## Srp72 (Signal recognition particle subunit SRP72), Rattus norvegicus [D4A7R0]

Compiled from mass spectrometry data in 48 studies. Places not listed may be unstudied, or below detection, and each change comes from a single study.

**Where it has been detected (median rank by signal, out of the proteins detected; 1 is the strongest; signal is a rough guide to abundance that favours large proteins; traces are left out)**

INS-1E cells  #650 of 6300 (2 studies, 530 to 760)
prostate  #540 of 3900 (1 study)
submandibular gland  #810 of 4700 (1 study)
R28 cells  #840 of 4200 (1 study)
RCS cells  #810 of 3400 (1 study)
cortical neurons  #990 of 4700 (1 study)
kidney tubules  #1100 of 5900 (1 study)
cardiomyocyte-neuron co-culture  #870 of 2500 (1 study)
cultured neuronal cells  #1400 of 6300 (1 study)
cardiac fibroblasts  #1000 of 2800 (1 study)
frontal cortex  #1600 of 6700 (1 study)
cardiomyocytes  #1100 of 3000 (1 study)
INS-1 cells  #1400 of 5000 (1 study)
NR8383 cells  #1600 of 6000 (1 study)
bone marrow mesenchymal stromal cells  #1900 of 7300 (1 study)
astrocytes  #1300 of 3700 (1 study)
left atrium  #1700 of 5600 (1 study)
liver  #1400 of 3600 (4 studies, 1100 to 1500)
glomerulus  #1800 of 6200 (1 study)
right atrium  #1800 of 5700 (1 study)
left ventricle  #1700 of 5400 (1 study)
right ventricle  #1800 of 5300 (1 study)
ovary  #1200 of 2400 (1 study)
lung  #2300 of 7600 (2 studies, 2200 to 2400)
neocortex  #1500 of 3300 (1 study)
heart left ventricle  #1600 of 3300 (1 study)
testis  #2200 of 5600 (1 study)
thymus  #1900 of 3800 (1 study)
oligodendrocyte precursor cells  #1800 of 3400 (1 study)
medial amygdala  #2200 of 4500 (1 study)
neurointermediate lobe of pituitary  #2900 of 7400 (2 studies, 710 to 5000)
kidney  #2700 of 6500 (2 studies, 2300 to 3200)
skeletal muscle  #2000 of 3400 (1 study)
hippocampus  #2500 of 5200 (6 studies, 1700 to 3900)
PC12 cells  #2300 of 3900 (1 study)
spinal cord  #2900 of 6700 (2 studies, 1400 to 4500)
trigeminal ganglion  #2600 of 4800 (1 study)
cerebellum molecular layer  #2800 of 5100 (1 study)
heart  #2700 of 4600 (1 study)
Sertoli cells  #2600 of 4400 (1 study)
cerebellar white matter  #2800 of 4900 (1 study)

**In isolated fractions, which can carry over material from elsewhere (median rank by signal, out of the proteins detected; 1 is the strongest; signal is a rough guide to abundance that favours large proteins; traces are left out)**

INS-1E cells, membranes  #370 of 9300 (1 study)
liver, microsomes  #820 of 5400 (1 study)
INS-1E cells, nucleus  #1400 of 9300 (1 study)
L6 myoblasts, membranes  #1300 of 6200 (1 study)
INS-1E cells, cytoplasm  #1600 of 6800 (1 study)

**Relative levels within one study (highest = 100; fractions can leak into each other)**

fractions of INS-1E cells: membranes 100, whole 43, nucleus 26, cytoplasm 20

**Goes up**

membrane-enriched fraction of rat L6 myoblast cell line differentiated into myotubes | 3 days of differentiation vs undifferentiated myoblasts | 1.4-fold (n=3)
membrane-enriched fraction of rat L6 myoblast cell line differentiated into myotubes | 7-day myotubes vs undifferentiated myoblasts | 1.4-fold (n=3)
liver microsomal fraction of adult male Wistar rats | morphine (10 mg/kg daily, 10 days) vs saline control | 1.7-fold (n=3)

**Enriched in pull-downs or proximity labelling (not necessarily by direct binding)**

RNA-interactome-capture pull-downs from cultured neonatal rat cardiomyocytes | UV crosslinked vs non-crosslinked, phenylephrine-treated cells | 2.3-fold (n=2)

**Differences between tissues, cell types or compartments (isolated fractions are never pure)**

Rattus norvegicus INS-1E cells | cytoplasm vs total lysate | 2.9-fold lower (n=3)
Rattus norvegicus INS-1E cells | membrane fraction vs total lysate | 1.8-fold higher (n=3)
Rattus norvegicus INS-1E cells | nucleus vs total lysate | 1.6-fold lower (n=3)
Rattus norvegicus | tubules vs glomeruli, after ex vivo perifusion | 2.5-fold higher (n=3)

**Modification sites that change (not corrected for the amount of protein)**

S178 phosphorylation (B0BND9): differentiated rat L6 myotubes | DNP vs untreated | 6.9-fold lower (n=4)